## 2-Acetyl-2-hydroxybutanoic acid

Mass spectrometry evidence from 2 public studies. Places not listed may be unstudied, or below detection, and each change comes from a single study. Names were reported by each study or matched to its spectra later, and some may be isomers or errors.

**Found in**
• mother bulb (Corydalis yanhusuo): 1 study
• son bulb (Corydalis yanhusuo): 1 study
• fruit (Eriobotrya japonica): 1 study

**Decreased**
• maturity period vs expansion period — mother bulbs of field-grown Corydalis yanhusuo — 1.7x (n=3)
• maturity period vs expansion period — son bulbs of field-grown Corydalis yanhusuo — 2.2x (n=3)

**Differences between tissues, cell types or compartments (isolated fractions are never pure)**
• son bulb vs mother bulb, expansion period — Corydalis yanhusuo — 1.8x higher (n=3)